# Neurospora crassa ilv-4 – Acetolactate synthase small subunit

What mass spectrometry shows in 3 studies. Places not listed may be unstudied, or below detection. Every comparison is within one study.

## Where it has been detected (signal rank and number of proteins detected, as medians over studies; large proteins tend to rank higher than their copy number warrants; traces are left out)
• cultured cells: no. 260 of 3200 (2 studies, 220 to 300)
• conidia: no. 450 of 3600 (1 study)
• mycelium: no. 590 of 3600 (1 study)